PE P-16:0_20:3

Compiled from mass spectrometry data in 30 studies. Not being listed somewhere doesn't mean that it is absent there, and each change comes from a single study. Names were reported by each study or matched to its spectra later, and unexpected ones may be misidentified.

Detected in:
blood plasma (Homo sapiens): 3 studies
blood plasma (Mus musculus): 3 studies
bone marrow-derived macrophages (Mus musculus): 2 studies
liver (Mus musculus): 2 studies
right ventricle (Ovis aries): 2 studies
HEK293 cells (Homo sapiens): 1 study
dried blood spots (Homo sapiens): 1 study
blood serum (Homo sapiens): 1 study
superior frontal grey matter (Homo sapiens): 1 study
superior frontal white matter (Homo sapiens): 1 study
superior parietal grey matter (Homo sapiens): 1 study
superior parietal white matter (Homo sapiens): 1 study
HCT116 spheroids (Homo sapiens): 1 study
HT-29 spheroids (Homo sapiens): 1 study
aortic valve (Homo sapiens): 1 study
U2OS cells (Homo sapiens): 1 study
MCF-7 cells (Homo sapiens): 1 study
T-47D cells (Homo sapiens): 1 study
A549 cells (Homo sapiens): 1 study
MIA PaCa-2 cells (Homo sapiens): 1 study
HT-1080 cells (Homo sapiens): 1 study
C2C12 cells (Mus musculus): 1 study
adrenal gland (Mus musculus): 1 study
brain (Mus musculus): 1 study
ear skin (Mus musculus): 1 study
eye (Mus musculus): 1 study
kidney (Mus musculus): 1 study
small intestine (Mus musculus): 1 study
testis (Mus musculus): 1 study
white adipose tissue (Mus musculus): 1 study
heart (Mus musculus): 1 study
embryonic fibroblasts (Mus musculus): 1 study
lung airways (Mus musculus): 1 study
lung (Mus musculus): 1 study
heart ventricle (Mus musculus): 1 study
mPDAC1 cells (Mus musculus): 1 study
pancreatic cancer cells (Mus musculus): 1 study
spleen (Myotis lucifugus): 1 study
spleen (Myotis lucifugus with Pseudogymnoascus destructans): 1 study
white adipose tissue (Myotis lucifugus): 1 study

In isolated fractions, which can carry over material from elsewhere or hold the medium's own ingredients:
skeletal muscle, mitochondria (Homo sapiens): 1 study
kidney cortex, mitochondria (Rattus norvegicus): 1 study

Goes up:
Fads2 knockout vs wild type — adrenal gland of 8-10 week old male C57BL/6J mice — 14-fold (n=3)
alkylglycerol diet vs standard chow, in dilated cardiomyopathy — blood plasma of 26-week-old female mice — 2.2-fold (n=7)
alkylglycerol diet vs standard chow, in non-transgenic mice — blood plasma of 26-week-old female mice — 1.8-fold (n=11)
alkylglycerol diet vs standard chow, in dilated cardiomyopathy — blood plasma of 26-week-old male mice — 2.3-fold (n=8)
TLR7 ligand (48 h) vs untreated — bone marrow-derived macrophages from male C57BL/6J mice — 1.9-fold (n=4)
TLR9 ligand (48 h) vs untreated — bone marrow-derived macrophages from male C57BL/6J mice — 2-fold (n=4)
TLR9 ligand (48 h) vs no ligand, both preloaded with acetylated LDL — bone marrow-derived macrophages from male C57BL/6J mice — quantified only in TLR9 + AcLDL (n=4)
TLR7 ligand (48 h) vs untreated — bone marrow-derived macrophages differentiated in culture from C57BL/6J mice — 1.8-fold (n=4)
TLR7 ligand (48 h) vs untreated — bone marrow-derived macrophages from C57BL/6J mice — 1.7-fold (n=4)
TLR4 ligand vs untreated — bone marrow-derived macrophages from C57BL/6J mice, wild-type — 1.8-fold (n=4)
LPS plus IFNγ vs untreated — bone marrow-derived macrophages from mice — 1.7-fold (n=4)
Fads2 knockout vs wild type — ear skin of 8-10 week old male C57BL/6J mice — 3.4-fold (n=3)
dilated cardiomyopathy vs non-transgenic, both on standard chow — ventricles of 26-week-old female mice — 1.8-fold (n=8)
alkylglycerol diet vs standard chow, in dilated cardiomyopathy — ventricles of 26-week-old female mice — 1.5-fold (n=7)
alkylglycerol diet vs standard chow, in non-transgenic mice — ventricles of 26-week-old female mice — 1.8-fold (n=11)
Fads2 knockout vs wild type — kidney of 8-10 week old male C57BL/6J mice — 3.2-fold (n=3)
giredestrant (1 nM, 7 days) vs DMSO — human MCF-7 breast cancer cells — 1.6-fold (n=4)
palbociclib (200 nM, 7 days) vs DMSO — human MCF-7 breast cancer cells — 2.8-fold (n=4)
giredestrant plus palbociclib (7 days) vs DMSO — human MCF-7 breast cancer cells — 3.1-fold (n=4)
lipid-depleted vs lipid-replete serum, in TIFM — KrasG12D; Trp53-null mouse pancreatic ductal adenocarcinoma cells (mPDAC1) cultured in TIFM — 2.1-fold (n=3)
palbociclib (200 nM, 7 days) vs DMSO — human T-47D breast cancer cells — 2.2-fold (n=4)
giredestrant plus palbociclib (7 days) vs DMSO — human T-47D breast cancer cells — 2-fold (n=4)
Fads2 knockout vs wild type — testis of 8-10 week old male C57BL/6J mice — 18-fold (n=3)

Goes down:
TLR3 ligand (48 h) vs untreated — bone marrow-derived macrophages differentiated in culture from C57BL/6J mice — 1.7-fold (n=4)
TLR4 ligand plus interferon-gamma vs untreated, in IFNAR knockout cells — bone marrow-derived macrophages from C57BL/6J mice, IFNAR knockout — 1.7-fold (n=4)
Fads2 knockout vs wild type — brain of 8-10 week old male C57BL/6J mice — 3.2-fold (n=3)
arginine supplementation (1.149 mM) vs none, in TIFM with lipid-replete serum — KrasG12D; Trp53-null mouse pancreatic ductal adenocarcinoma cells (mPDAC1) cultured in TIFM supplemented with 1.149 mM arginine vs KrasG12D; Trp53-null mouse pancreatic ductal adenocarcinoma cells (mPDAC1) cultured in TIFM — 1.6-fold (n=3)